== Entamoeba histolytica hgl2, Galactose/N-acetyl-D-galactosamine lectin heavy subunit 2 ==

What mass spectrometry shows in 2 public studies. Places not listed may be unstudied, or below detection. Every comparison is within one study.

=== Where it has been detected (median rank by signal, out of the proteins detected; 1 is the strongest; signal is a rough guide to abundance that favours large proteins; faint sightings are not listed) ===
  cultured cells	no. 160 of 1800 (1 study)
  3D intestinal model (Homo sapiens with Entamoeba histolytica)	no. 300 of 1200 (1 study)

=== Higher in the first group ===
  3D intestinal tissue model of human colon | Entamoeba histolytica infection vs uninfected | quantified only in infected (n=3)